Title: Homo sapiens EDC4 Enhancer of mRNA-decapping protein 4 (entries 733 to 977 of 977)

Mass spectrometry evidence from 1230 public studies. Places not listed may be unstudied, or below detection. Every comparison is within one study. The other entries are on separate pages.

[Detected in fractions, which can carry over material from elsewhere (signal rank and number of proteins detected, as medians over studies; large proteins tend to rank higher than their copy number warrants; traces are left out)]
- AC16 cells, extracellular vesicles  no. 300 of 2000 (1 study)
- HEK293T cells, microsomes  no. 540 of 6400 (1 study)
- MDA-MB-231 cells, mitochondria  no. 310 of 2100 (1 study)
- K562 cells, NP-40-soluble fraction  no. 510 of 5400 (1 study)
- MIHA cells, extracellular vesicles  no. 310 of 1800 (1 study)
- naive pluripotent stem cells, chromatin  no. 560 of 5600 (1 study)
- HEK293 cells, exported nanoparticle-condensate complexes  no. 380 of 2500 (1 study)
- fibroblasts, cytosol  no. 610 of 6100 (1 study)
- T47D cells, mitochondria  no. 360 of 2100 (1 study)
- 16HBE14o- cells, microvesicles  no. 520 of 3800 (1 study)
- HL-60 cells, nucleus  no. 320 of 1300 (1 study)
- fibroblasts, cytosol (Homo sapiens with Murine respirovirus)  no. 700 of 5900 (1 study)
- glioblastoma cells, mitochondria-associated membranes  no. 830 of 7500 (1 study)
- U2OS cells, microtubule-enriched residue  no. 520 of 2800 (1 study)
- SiHa cells, cytoplasm  no. 460 of 2200 (1 study)
- REH cells, nucleus  no. 380 of 1400 (1 study)
- PNT2 cells, membranes  no. 560 of 3000 (1 study)
- HEK293 cells, mitochondria  no. 790 of 5200 (4 studies, 220 to 1800)
- HEK293F cells, sucrose cushion pellet  no. 500 of 2000 (1 study)
- BLaER1 cells, chromatin  no. 780 of 4800 (1 study)
- C-33 A cells, cytoplasm  no. 550 of 2300 (1 study)
- HEK293T cells, extracellular vesicles  no. 530 of 2100 (3 studies, 530 to 1000)
- fetal cortex cerebroids, soluble ECM fraction  no. 620 of 2800 (1 study)
- fetal cortex cerebroids, insoluble extracellular matrix fraction  no. 600 of 2500 (1 study)
- angular gyrus, sarkosyl-insoluble fraction  no. 1000 of 7500 (1 study)
- HEK293T cells, FUS droplets  no. 590 of 2400 (1 study)
- MRC-5 cells, membranes  no. 660 of 2800 (1 study)
- foreskin fibroblasts, nucleus  no. 860 of 4500 (1 study)
- HEK293 cells, Sarkosyl-soluble fraction  no. 760 of 3300 (1 study)
- Jurkat cells, extracellular vesicles  no. 890 of 4600 (1 study)
- iPSC-derived cortical neurons, insoluble fraction  no. 750 of 3200 (1 study)
- LAPC-4 cells, extracellular vesicles  no. 1000 of 5600 (1 study)
- HCT116 cells, cytoplasm  no. 740 of 3000 (2 studies, 680 to 800)
- P493-6 cells, membranes  no. 720 of 2700 (1 study)
- Huh7 cells, nucleus  no. 920 of 4200 (1 study)
- cerebral cortex, microvessels  no. 1100 of 6100 (1 study)
- foreskin fibroblasts, cytoplasm  no. 1200 of 5900 (1 study)
- IMR-90 cells, insoluble fraction  no. 1300 of 7300 (1 study)
- RPMI 8226 cells, cell surface  no. 910 of 3400 (1 study)
- engineered vascular tissue, soluble extract  no. 1500 of 8100 (1 study)
- AMO-1 cells, cell surface  no. 950 of 3300 (1 study)
- iPSC-derived motor neurons, synaptosomes  no. 980 of 3300 (1 study)
- PC-3 cells, membranes  no. 1200 of 4600 (1 study)
- neuroblastoma xenograft, plasma membrane  no. 1200 of 4400 (1 study)
- HEK293 cells, chromatin  no. 1300 of 4500 (1 study)
- HEK293 cells, soluble fraction  no. 1300 of 4300 (1 study)
- fibroblasts, nucleus (Homo sapiens with Murine respirovirus)  no. 1600 of 6600 (1 study)
- fibroblasts, nucleus  no. 1700 of 6600 (1 study)
- HEK293F cells, cytoplasm  no. 1600 of 5700 (1 study)
- engineered vascular tissue, ECM-enriched extract (guanidine)  no. 1900 of 7800 (1 study)

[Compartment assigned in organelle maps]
- nucleus  NCI-H727 cells, U2OS cells, THP-1 cells
- high-density nucleosol, including ribosome  NCI-H322 cells, U251 cells

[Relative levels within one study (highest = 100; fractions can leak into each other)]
- THP-1 cells 100, NB4 cells 98, PLB-985 cells 86, HL-60 cells 86, down to ME-1 cells 34
- PNT2 cells membranes 100, Caco-2 cells membranes 56, SK-BR-3 cells membranes 37
- HFE cells 100, MKN cells 41, NUGC cells 18
- fractions of trophectoderm stem cells: whole 100, nanovesicles 60, extracellular vesicles 21
- stromal vascular fraction 100, white adipose tissue 86, adipocytes 38
- HuH-1 cells 100, Huh7 cells 94, HepG2 cells 70, SNU-182 cells 65, down to HLE cells 39
- NCI-H2030 cells 100, K562 cells 79, Jurkat cells 65, NCI-H1975 cells 56, down to LPS141 cells 44
- Panc 10.05 cells 100, MIA PaCa-2 cells 98, SW1990 cells 91, PANC-1 cells 64, down to HPAC cells 42
- HuH-1 cells 100, Huh7 cells 94, HepG2 cells 70, PH5CM-LTb1 cells 67, down to HLE cells 39
- SK-OV-3 cells 100, IGROV1 cells 66, A2780 cells 62, JHOC-5 cells 59, down to KURAMOCHI cells 37
- bone marrow reticulocytes 100, reticulocytes 13
- fractions of neural stem cells: cytosol 100, whole 85, nucleus 23
- BT-549 cells 100, MDA-MB-231 cells 49, MCF10A cells 41
- fractions of HEK293T cells: microsomes 100, REEP5-positive ER membrane vesicles 38, whole 36
- fractions of HEK293T cells: microsomes 100, SEC61b-positive ER membrane vesicles 41, whole 34
- fractions of MDA-MB-231 cells: small extracellular vesicles 100, blebbisomes 63, motile vesicles 50, large extracellular vesicles 40

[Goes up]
- EBV infection (4 days) vs uninfected [primary B cells isolated from human peripheral blood and cultured]: 1.3x (n=3)
- EBV infection (7 days) vs uninfected [primary B cells isolated from human peripheral blood and cultured]: 1.3x (n=3)
- EBV infection (28 days) vs uninfected [primary B cells isolated from human peripheral blood and cultured]: 1.3x (n=3)
- bone marrow (immature) reticulocytes vs circulating reticulocytes [human bone marrow reticulocytes vs human circulating reticulocytes isolated from peripheral blood]: 6.2x (n=4)
- BT-549 triple-negative breast cancer cells vs non-tumorigenic MCF-10A cells [human BT-549 breast cancer cells vs human MCF-10A breast epithelial cells]: 2.4x (n=9)
- SARS-CoV-2 infection (24 h) vs mock [human Calu-3 cells]: 1.3x (n=3)
- Httex1 72Q vs Httex1 16Q [urea-soluble insoluble fraction of human HEK293 cells transfected with huntingtin exon 1 constructs]: 2.6x (n=3)
- day 12 of HC3X differentiation vs day 0 undifferentiated [human induced pluripotent stem cells undergoing hepatogenic differentiation]: 4.2x (n=4)
- day 20 of HC3X differentiation vs day 0 undifferentiated [human induced pluripotent stem cells undergoing hepatogenic differentiation]: 7.4x (n=4)
- serum-free substitute vs fetal bovine serum at seeding, 2 weeks culture [3D spheroids of primary human hepatocytes]: quantified only in Serum-free week 2 (n=4)
- 50 µM mitragynine (24 h) vs DMSO vehicle [human HT-29 colorectal adenocarcinoma cells]: 5.9x (n=5)
- 9 days of differentiation vs undifferentiated iPSCs [human iPSC-derived NGN2-induced glial-free excitatory neurons (igNeurons) differentiated from iPSCs]: 1.9x (n=3)
- chronic BRAF-inhibitor resistant vs parental, both DMSO-treated [human K029A melanoma cells]: 1.4x (n=3)
- differentiation day 4 (96 h) vs proliferating myoblasts (day -1) [immortalized human KM155C25 skeletal muscle satellite cells]: 1.3x (n=3)
- hepatocellular carcinoma tumor vs adjacent non-tumor tissue [liver tissue from patients with hepatocellular carcinoma]: 2.4x (n=124)
- hepatocellular carcinoma tumor vs adjacent non-tumorous liver [immune cell-depleted cell pellets (tumor, hepatocyte and stromal cells) from liver tissue of patients with hepatocellular carcinoma]: 2x (n=29)
- doxycycline-induced expanded PABPN1 (Ala16) vs vehicle [soluble nuclear fraction of human MB135 myoblasts with inducible PABPN1 Ala16]: 1.5x (n=3)
- acinar cell carcinoma vs normal [formalin-fixed paraffin-embedded pancreas tissue from people]: 1.9x (n=9)
- pancreatoblastoma vs normal [formalin-fixed paraffin-embedded pancreas tissue from people]: 3x (n=9)
- 5 uM brequinar (7 days) vs DMSO [human PaTu-8902 pancreatic cancer cells]: 2.3x (n=3)
- differentiated vs undifferentiated, wild type [human SH-SY5Y neuroblastoma cells]: 1.8x (n=3)
- oxaliplatin vs untreated, both with scramble siRNA [human SW620 colorectal cancer cells]: 1.9x (n=3)
- oxaliplatin vs untreated, both with OGT knockdown [human SW620 colorectal cancer cells]: 1.7x (n=3)
- SW620 vs SW480 cells [human SW620 colorectal adenocarcinoma cells vs human SW480 colorectal adenocarcinoma cells]: 1.6x (n=3)
- H2O2 (5 min) vs untreated [chromatin fraction of human U2OS cells]: 1.9x (n=4)
- H2O2 (20 min) vs untreated [chromatin fraction of human U2OS cells]: 2.3x (n=4)
- H2O2 (60 min) vs untreated [chromatin fraction of human U2OS cells]: 1.9x (n=4)

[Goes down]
- MG132 vs untreated, in Tim8b knockout [cytosolic fraction of human HEK293 cells]: 1.5x (n=3)
- cysteine-free medium vs complete medium (24 h) [human HEK293T cells]: 1.6x (n=4)
- day 12 of hepatogenic differentiation vs day 0 undifferentiated [human induced pluripotent stem cells undergoing hepatogenic differentiation]: 1.6x (n=4)
- HNF4A DNA-binding domain deletion vs wild type, at day 9 [hepatic progenitor cells (day 9 of differentiation) derived from human embryonic stem cells]: 1.7x (n=4)
- 25 µM mitragynine (24 h) vs DMSO vehicle [human HT-29 colorectal adenocarcinoma cells]: quantified only in vehicle control (n=5)
- day 7 vs day 0 of differentiation [human imBMEP-A immortalized bone marrow erythroid progenitor cells]: 7.7x (n=8)
- day 1 vs day 0 of neuronal differentiation [H9 human embryonic stem cells differentiating into induced neurons by NGN2 induction]: 1.4x (n=2)
- day 2 vs day 0 of neuronal differentiation [H9 human embryonic stem cells differentiating into induced neurons by NGN2 induction]: 1.5x (n=2)
- day 4 vs day 0 of neuronal differentiation [H9 human embryonic stem cells differentiating into induced neurons by NGN2 induction]: 1.6x (n=2)
- day 6 vs day 0 of neuronal differentiation [H9 human embryonic stem cells differentiating into induced neurons by NGN2 induction]: 1.4x (n=2)
- ATG12 knockout vs wild type [day-12 induced neurons derived from human H9 embryonic stem cells]: 1.4x (n=3)
- ATG12 knockout vs wild type [human H9 embryonic stem cell-derived induced neurons at day 20 of differentiation]: 1.4x (n=4)
- day 7 of differentiation vs day 0 iPSCs [human Ff-I01 iPSCs differentiated into hepatocyte-like cells in 2D culture]: 1.5x (n=3)
- day 9 of differentiation vs day 0 iPSCs [human Ff-I01 iPSCs differentiated into hepatocyte-like cells in 2D culture]: 1.6x (n=3)
- day 11 of differentiation vs day 0 iPSCs [human Ff-I01 iPSCs differentiated into hepatocyte-like cells in 2D culture]: 1.5x (n=3)
- day 13 of differentiation vs day 0 iPSCs [human Ff-I01 iPSCs differentiated into hepatocyte-like cells in 2D culture]: 1.5x (n=3)
- day 17 of differentiation vs day 0 iPSCs [human Ff-I01 iPSCs differentiated into hepatocyte-like cells in 2D culture]: 2.1x (n=2)
- 100 nM crenolanib vs DMSO control [extracellular vesicles secreted by human MOLM-14 acute myeloid leukemia cells]: 2.3x (n=3)
- 10 nM crenolanib plus 50 nM HPI-1 vs DMSO control [extracellular vesicles secreted by human MOLM-14 acute myeloid leukemia cells]: 2.1x (n=3)
- PC3 prostate cancer cells vs benign RWPE-1 cells, both in MEM [human PC3 prostate cancer cells vs human RWPE-1 benign prostate epithelial cells]: 1.5x (n=3)
- FB23-2 (8 µM, 24 h) vs DMSO [patient-derived SU-DIPGXIII diffuse midline glioma cells]: 2.6x (n=3)

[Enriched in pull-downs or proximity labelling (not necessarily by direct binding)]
- APEX-KCNK3 pull-down vs YFP or empty-vector control [streptavidin pull-downs of biotinylated proteins from human cells expressing APEX constructs]: quantified only in APEX-KCNK3 (n=3)
- biotin labeling vs no biotin, both after bafilomycin A1 pretreatment [streptavidin pull-downs from human cells expressing miniTurbo-OPTN-GFP]: 10x (n=4)
- XRN1 pull-down vs GFP pull-down, mock-infected [immunoprecipitates from cultured human cells]: quantified only in XRN1 mock (n=2)
- XRN1 pull-down vs GFP pull-down, Sindbis virus-infected [immunoprecipitates from cultured human cells]: quantified only in XRN1 SINV (n=3)
- FLAG-SMG5 pull-down vs FLAG control [anti-FLAG pull-downs from doxycycline-induced human Flp-In T-REx 293 stable cell lines]: quantified only in SMG5 bait (n=4)
- FLAG-SMG5 1-853 pull-down vs FLAG control [anti-FLAG pull-downs from doxycycline-induced human Flp-In T-REx 293 stable cell lines]: quantified only in SMG5 1-853 bait (n=4)
- ADAR1 p150 EAA mutant bait vs GFP control bait, no interferon [tagged-bait pull-downs from human Flp-In T-REx 293 cells]: 4.2x (n=3)
- RNA4.9 sense probe vs antisense probe [lncRNA RAP-MS pull-downs from human foreskin fibroblasts lytically infected with HCMV Toledo]: 14x (n=2)
- IQGAP3 promoter region 1 DNA pull-down vs control pull-down [biotinylated DNA pull-downs from nuclear extracts of human glioblastoma stem cells]: 12x (n=2)
- IQGAP3 promoter region 2 DNA pull-down vs control pull-down [biotinylated DNA pull-downs from nuclear extracts of human glioblastoma stem cells]: 13x (n=2)
- anti-HUWE1 pull-down vs IgG control, in HUWE1-WT cells [immunoprecipitates from human HCT116 cells]: 3x (n=3)
- UV crosslinked vs non-crosslinked [poly(A) RNA-bound proteins from mitochondria isolated from 4-thiouridine-labelled human HEK293e cells]: 2.9x (n=6)
- APEX2-CFTR WT pull-down vs non-transfected cells [streptavidin pull-downs of biotinylated proteins from human HEK293 cells]: 5x (n=3)
- anti-ADAR1 IP vs IgG IP [anti-ADAR1 pull-downs from human Flp-In T-REx 293 cells vs anti-IgG pull-downs from human Flp-In T-REx 293 cells]: 9.2x (n=6)
- wild-type TTP-APEX2 pull-down vs GFP-APEX2 pull-down [streptavidin pull-downs of APEX2-labelled proteins from human HEK293 cells expressing APEX2-fused constructs]: 3.3x (n=3)
- CPOX-HA pull-down vs mock [anti-HA pull-downs from human HEK293 cells]: quantified only in CPOX-HA (n=4)
- wild-type eGFP-FUS co-IP vs FLAG-eGFP control co-IP [anti-GFP co-IPs from human HEK293T cells expressing eGFP-tagged proteins]: quantified only in WT FUS (n=3)
- P525L eGFP-FUS co-IP vs FLAG-eGFP control co-IP [anti-GFP co-IPs from human HEK293T cells expressing eGFP-tagged proteins]: quantified only in P525L FUS (n=3)
- DiZASeC (cleavable) crosslinked proteins released by H2O2 vs AbK (non-cleavable) control, both H2O2-treated [HaloTag-PKCε kinase domain pull-downs from human HEK293T cells]: quantified only in DiZASeC released (n=3)
- APEX2-SEC12 vs APEX2 alone, in TECPR2 mutant cells [human 293T cells expressing APEX2 alone or APEX2-tagged ER exit site components]: 7.4x (n=4)
- APEX2-SEC13 vs APEX2 alone, in TECPR2 mutant cells [human 293T cells expressing APEX2 alone or APEX2-tagged ER exit site components]: 9.5x (n=4)
- APEX2-SEC16A vs APEX2 alone, in TECPR2 mutant cells [human 293T cells expressing APEX2 alone or APEX2-tagged ER exit site components]: 8.8x (n=4)
- APEX2-SEC23A vs APEX2 alone, in TECPR2 mutant cells [human 293T cells expressing APEX2 alone or APEX2-tagged ER exit site components]: 6.6x (n=4); this study has 3 more such comparisons
- wild-type TTP-APEX2 pull-down vs GFP-APEX2 control [streptavidin pull-downs of APEX2-labelled proteins from doxycycline-induced human HEK293T cells expressing APEX2 fusion constructs]: 3x (n=3)
- wild-type ZFP36L1-APEX2 pull-down vs GFP-APEX2 control [streptavidin pull-downs of APEX2-labelled proteins from human HEK293T cells expressing APEX2 fusion constructs]: 2.5x (n=3)
- BioID2-LRRK2 pull-down vs BioID2 tag alone [BioID2 streptavidin pull-downs from human HEK293T cells]: 2.1x (n=9)
- AKAP2 pull-down vs empty vector pull-down [Strep-Tactin pull-downs from human HEK293T cells]: quantified only in AKAP2 bait (n=3)
- UltraID-MALT1 wild type vs UltraID-P2A-MALT1 control [streptavidin pull-downs of biotin-labelled proteins from MALT1-knockout Jurkat cells reconstituted with UltraID constructs]: 3.4x (n=3)
- Flag-UBL3 pull-down vs Flag empty vector [anti-FLAG pull-downs from human MDA-MB-231 cells]: 6.1x (n=3)
- Flag-UBL3 pull-down vs Flag-UBL3 C113/114A mutant pull-down [anti-FLAG pull-downs from human MDA-MB-231 cells]: 21x (n=3)
- NDP52 IP vs control IP, both irradiated [human Group 3 medulloblastoma cells]: 2.3x (n=3)
- IFNAR2-TurboID vs Lyn11-GFP-TurboID, no IFN-α2 [streptavidin pull-downs of biotinylated proteins from human MRC-5/hTERT lung fibroblasts expressing TurboID fusions]: quantified only in IFNAR2 0 min (n=3)
- IFNAR2-TurboID vs Lyn11-GFP-TurboID, both with IFN-α2 for 60 min [streptavidin pull-downs of biotinylated proteins from human MRC-5/hTERT lung fibroblasts expressing TurboID fusions]: quantified only in IFNAR2 60 min (n=3)
- BirA-KINDLIN3 vs wild type, both with biotin [streptavidin pull-downs from human NB4 promyelocytic leukemia cells differentiated with ATRA for 7 days]: 28x (n=3)
- BirA-KINDLIN3 vs wild type, both without added biotin [streptavidin pull-downs from human NB4 promyelocytic leukemia cells differentiated with ATRA for 7 days]: 5.7x (n=3)
- V5-CT45 pull-down vs V5 alone [anti-V5 pull-downs from human OVCAR5 ovarian cancer cells]: 15x (n=3)
- Flag-VHL pull-down vs control pull-down [anti-FLAG pull-downs from human RCC4 cells]: quantified only in Flag-VHL (n=3)
- APEX2-CCNF biotinylation with biotin-phenol vs without biotin-phenol [streptavidin pull-downs from human SH-SY5Y cells stably expressing myc-APEX2-CCNF]: 3.8x (n=3)
- anti-phospho-STAT3 (Y705) pull-down vs IgG control pull-down, scrambled siRNA [pull-downs from human primary CD4+ T cells differentiated in culture into Th17 cells]: quantified only in Scrambled pSTAT3 (n=4)

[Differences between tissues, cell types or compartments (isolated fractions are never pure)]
- primary adipocytes vs stromal vascular fraction [Homo sapiens]: 2.5x lower (n=7)
- nucleus vs cytosol, resting cells [Homo sapiens CD4+ T cells]: 3.2x higher (n=3)
- isolated cerebral vessels vs bulk cortical tissue [cortical brain tissue of healthy adult humans]: 2.3x higher (n=4)
- cortical plate vs ventricular zone [microdissected layers of human developing neocortex]: 2.5x higher (n=4, technical repeats)
- nucleus vs cytoplasm in mock-infected cells [Homo sapiens cultured cells]: 2.2x higher (n=4)
- nuclear vs cytoplasmic fraction, mock-infected [Homo sapiens foreskin fibroblasts]: 1.7x higher (n=3)
- microsomes vs cell lysate [human HEK293T cells expressing cleavable epitope-tagged REEP5]: 2.7x higher (n=3)
- microsomes vs cell lysate [human HEK293T cells expressing cleavable epitope-tagged SEC61b]: 2.7x higher (n=3)
- HLE cells vs PH5CH hepatocytes [Homo sapiens]: 1.5x lower (n=3)
- 30,000 g pellet vs 10,000 g pellet [extracellular vesicles from conditioned medium of human Jurkat cells]: 1.7x lower (n=3)
- 100,000 g pellet vs 10,000 g pellet [extracellular vesicles from conditioned medium of human Jurkat cells]: 2.1x higher (n=3)
- MCF-7 vs HEK293 cells [Homo sapiens]: 1.5x lower (n=3)
- MoVes vs small EVs [extracellular vesicles from human MDA-MB-231 breast cancer cells]: 1.9x lower (n=3)
- nucleus vs whole cell input [human neural stem cells]: 3.3x lower (n=4)
- nucleus vs cytosol [human neural stem cells]: 4.1x lower (n=4)
- RKO cells vs iPSCs [Homo sapiens]: 1.4x higher (n=3)
- small extracellular vesicles vs cell lysate [human SW480 colorectal cancer cells]: quantified only in SW480 lysate (n=3)
- extruded nanovesicles vs whole cell lysate [Homo sapiens trophectoderm stem cells]: 1.9x lower (n=5)
- extracellular vesicles vs whole cell lysate [Homo sapiens trophectoderm stem cells]: 4.1x lower (n=6)

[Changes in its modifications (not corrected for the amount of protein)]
- K852 acetylation (Q6P2E9): HDAC3 knockout with catalytically inactive HDAC3 vs wild type [human HAP1 cells]: 1.4x lower (n=3)
- S1380 phosphorylation (Q6P2E9): 30 min anti-IgM stimulation vs unstimulated, both with DMSO solvent [human BL-2 Burkitt lymphoma cells]: 2.7x higher (n=2)
- S1380 phosphorylation (Q6P2E9): copanlisib plus subasumstat (24 h) vs vehicle control (24 h) [human pancreatic ductal adenocarcinoma cells]: 1.7x higher (n=3)
- S1389 phosphorylation (Q6P2E9): 10% serum (10 min) vs untreated [human MIA PaCa-2 cells]: 5.6x higher (n=4)
- S3 phosphorylation (Q6P2E9): Salmonella infection (30 min) vs uninfected [human HCT116 cells]: 8.2x higher (n=3)
- S3 phosphorylation (Q6P2E9): Salmonella infection (2 h) vs uninfected [human HCT116 cells]: 4.7x higher (n=3)
- S3 phosphorylation (Q6P2E9): Salmonella infection for 2 h vs 30 min [human HCT116 cells]: 1.6x lower (n=3)
- S33 phosphorylation (Q6P2E9): 10% serum (10 min) vs untreated [human HaCaT cells]: 11x lower (n=4)
- S486 phosphorylation (Q6P2E9): 10% serum (10 min) vs untreated [human HepG2 cells]: 16x lower (n=4)
- S486 phosphorylation (Q6P2E9): lipid-tethered Siglec-9 glycopolypeptide vs vehicle, both with LPS for 5 min [CMAS knockout THP-1 macrophages stimulated with LPS]: 2.4x higher (n=3)
- S583 phosphorylation (Q6P2E9): 10% serum (10 min) vs untreated [human HaCaT cells]: 26x higher (n=4)
- S583 phosphorylation (Q6P2E9): Salmonella infection (30 min) vs uninfected [human HCT116 cells]: 5.4x higher (n=3)
- S583 phosphorylation (Q6P2E9): Salmonella infection (2 h) vs uninfected [human HCT116 cells]: 2.5x higher (n=3)
- S583 phosphorylation (Q6P2E9): Salmonella infection for 2 h vs 30 min [human HCT116 cells]: 2.2x lower (n=3)
- S583 phosphorylation (Q6P2E9): 10% serum (10 min) vs untreated [human ML-1 cells]: 2.4x higher (n=4)
- S583 phosphorylation (Q6P2E9): vvDD-IL2 vaccinia virus infection vs mock [human PANC-1 pancreatic carcinoma cells]: 2.5x higher (n=4)
- S583 phosphorylation (Q6P2E9): USP7 inhibitor (2 h) vs untreated [human retinal pigment epithelial cells]: 1.6x lower (n=3)
- S583 phosphorylation (Q6P2E9): USP7 inhibitor (4 h) vs untreated [human retinal pigment epithelial cells]: 1.6x lower (n=2)
- S583 phosphorylation (Q6P2E9): okadaic acid vs untreated [human retinal pigment epithelial cells]: 4.4x higher (n=3)
- S585 phosphorylation (Q6P2E9): 10% serum (10 min) vs untreated [human BT-474 cells]: 8.9x lower (n=4)
- S585 phosphorylation (Q6P2E9): vvDD-IL2 vaccinia virus infection vs mock [human PANC-1 pancreatic carcinoma cells]: 1.8x higher (n=4)
- S6 phosphorylation (Q6P2E9): HBSS starvation (1 h) vs fed DMEM [human A549 cells]: 1.9x higher (n=6)
- S6 phosphorylation (Q6P2E9): 10% serum (10 min) vs untreated [human BT-474 cells]: 2.8x lower (n=4)
- S6 phosphorylation (Q6P2E9): Salmonella infection (30 min) vs uninfected [human HCT116 cells]: 6.6x higher (n=3)
- S6 phosphorylation (Q6P2E9): Salmonella infection (2 h) vs uninfected [human HCT116 cells]: 3.9x higher (n=3)
- S6 phosphorylation (Q6P2E9): Salmonella infection for 2 h vs 30 min [human HCT116 cells]: 1.7x lower (n=3)
- S6 phosphorylation (Q6P2E9): cisplatin for 24 h vs untreated, V5-CT45 cells [human OVCAR5 ovarian cancer cells]: quantified only in CT45 untreated (n=4)
- S6 phosphorylation (Q6P2E9): DYRK1B-SFB overexpression (doxycycline, 36 h) vs DYRK1B control line [human RPE1 epithelial cells]: 2.3x higher (n=2)
- S708 phosphorylation (Q6P2E9): 10% serum (10 min) vs untreated [human HaCaT cells]: 3.4x higher (n=4)
- S708 phosphorylation (Q6P2E9): 10% serum (10 min) vs untreated [human ML-1 cells]: 2.1x higher (n=4)
- S708 phosphorylation (Q6P2E9): cisplatin for 24 h vs untreated, V5-CT45 cells [human OVCAR5 ovarian cancer cells]: 1.8x lower (n=4)
- S708 phosphorylation (Q6P2E9): okadaic acid vs untreated [human retinal pigment epithelial cells]: 1.6x higher (n=3)
- S723 phosphorylation (Q6P2E9): CRP-XL (10 µg/ml, 5 min) vs resting [washed blood platelets from healthy adult volunteers]: 1.9x lower (n=5)
- S723 phosphorylation (Q6P2E9): 10% serum (10 min) vs untreated [human HaCaT cells]: 1.8x lower (n=4)
- S723 phosphorylation (Q6P2E9): 10% serum (10 min) vs untreated [human ML-1 cells]: 1.6x lower (n=4)
- S723 phosphorylation (Q6P2E9): cisplatin for 24 h vs untreated, V5 control cells [human OVCAR5 ovarian cancer cells]: 1.7x lower (n=4)
- S723 phosphorylation (Q6P2E9): cisplatin for 24 h vs untreated, V5-CT45 cells [human OVCAR5 ovarian cancer cells]: 1.9x lower (n=4)
- S723 phosphorylation (Q6P2E9): USP7 inhibitor (4 h) vs untreated [human retinal pigment epithelial cells]: 1.5x higher (n=2)
- S723 phosphorylation (Q6P2E9): DYRK1A(WT)-SFB overexpression vs parental [human RPE-1 retinal pigment epithelial cells]: 1.4x lower (n=4)
- S729 phosphorylation (Q6P2E9): SARS-CoV-2 infection (24 h) vs mock [human A549-ACE2 cells]: 5.6x lower (n=3)
- S729 phosphorylation (Q6P2E9): CRP-XL (10 µg/ml, 5 min) vs resting [washed blood platelets from healthy adult volunteers]: 1.5x lower (n=5)
- S729 phosphorylation (Q6P2E9): 10% serum (10 min) vs untreated [human cardiac myocytes (HCM) in culture]: 1.7x lower (n=4)
- S741 phosphorylation (Q6P2E9): SARS-CoV-2 infection (24 h) vs mock [human A549-ACE2 cells]: 5.4x lower (n=3)
- S741 phosphorylation (Q6P2E9): 10% serum (10 min) vs untreated [human BT-474 cells]: 250x higher (n=4)
- S780 phosphorylation (Q6P2E9): 10% serum (10 min) vs untreated [human BT-474 cells]: 1.7x higher (n=4)
- S780 phosphorylation (Q6P2E9): 10% serum (10 min) vs untreated [human DLD-1 cells]: 2.1x higher (n=4)
- S780 phosphorylation (Q6P2E9): MRTX1257 (24 h) vs DMSO [human NCI-H358 lung cancer cells]: 1.4x lower (n=4)
- S780 phosphorylation (Q6P2E9): 10% serum (10 min) vs untreated [human HepG2 cells]: 1.7x higher (n=4)
- S780 phosphorylation (Q6P2E9): SCF (8 min) vs untreated [human skin-derived mast cells cultured from skin]: 3.4x higher (n=3)
- S780 phosphorylation (Q6P2E9): SCF (8 min) vs untreated [human skin-derived mast cells cultured from foreskin tissue]: 3.4x higher (n=3)
- S780 phosphorylation (Q6P2E9): trametinib (1 µM, 2 h) vs DMSO [human WM239a melanoma cells stably expressing BRAF V600E]: 3.3x lower (n=4)
- S844 phosphorylation (Q6P2E9): activation for 6 h vs unstimulated [human Jurkat T cells]: 1.9x higher (n=3)
- S855 phosphorylation (Q6P2E9): 10% serum (10 min) vs untreated [human ML-1 cells]: 2.5x higher (n=4)
- S871 phosphorylation (Q6P2E9): brigatinib (2.5 µM, 24 h) vs untreated [human OVCAR-8 ovarian cancer cells]: 3x lower (n=3)
- S875 phosphorylation (Q6P2E9): CRP-XL (10 µg/ml, 5 min) vs resting [washed blood platelets from healthy adult volunteers]: 2x lower (n=5)
- S879 phosphorylation (Q6P2E9): CT45 siRNA vs control siRNA, untreated [human 59M ovarian cancer cells]: 1.7x lower (n=4)
- S879 phosphorylation (Q6P2E9): CT45 siRNA vs control siRNA, carboplatin [human 59M ovarian cancer cells]: 1.8x lower (n=4)
- S879 phosphorylation (Q6P2E9): CRP-XL (10 µg/ml, 5 min) vs resting [washed blood platelets from healthy adult volunteers]: 1.6x lower (n=5)
- S879 phosphorylation (Q6P2E9): GLP-1 (100 nM) vs buffer with 10 mM glucose [human pancreatic islets from an organ donor]: 3.7x lower (n=4)
- S879 phosphorylation (Q6P2E9): okadaic acid vs untreated [human retinal pigment epithelial cells]: 2.7x lower (n=3)
- S879 phosphorylation (Q6P2E9): LB-100 (4 µM, 12 h) vs untreated [human SW-480 colorectal adenocarcinoma cells]: 1.6x lower (n=4)
- S887 phosphorylation (Q6P2E9): 30 min anti-IgM stimulation vs unstimulated, both with DMSO solvent [human BL-2 Burkitt lymphoma cells]: 1.8x lower (n=2)
- S887 phosphorylation (Q6P2E9): 10% serum (10 min) vs untreated [human DLD-1 cells]: 24x higher (n=4)
- S892 phosphorylation (Q6P2E9): differentiated adipocytes (solvent) vs preadipocytes [differentiated human SGBS adipocytes at day 12 vs human SGBS preadipocytes]: 2x higher (n=4)
- S914 phosphorylation (Q6P2E9): 30 min anti-IgM stimulation vs unstimulated, both with DMSO solvent [human BL-2 Burkitt lymphoma cells]: 1.4x lower (n=2)
- S914 phosphorylation (Q6P2E9): USP7 inhibitor (2 h) vs untreated [human retinal pigment epithelial cells]: 1.6x higher (n=3)
- S914 phosphorylation (Q6P2E9): USP7 inhibitor (4 h) vs untreated [human retinal pigment epithelial cells]: 1.7x higher (n=2)
- S914 phosphorylation (Q6P2E9): okadaic acid vs untreated [human retinal pigment epithelial cells]: 1.6x higher (n=3)
- S918 phosphorylation (Q6P2E9): 30 min anti-IgM stimulation vs unstimulated, both with DMSO solvent [human BL-2 Burkitt lymphoma cells]: 1.5x lower (n=2)
- T693 phosphorylation (Q6P2E9): MRTX1257 (24 h) vs DMSO [human MIA PaCa-2 pancreatic cancer cells]: 2.1x lower (n=4)
- T693 phosphorylation (Q6P2E9): vvDD-IL2 vaccinia virus infection vs mock [human PANC-1 pancreatic carcinoma cells]: 1.9x lower (n=4)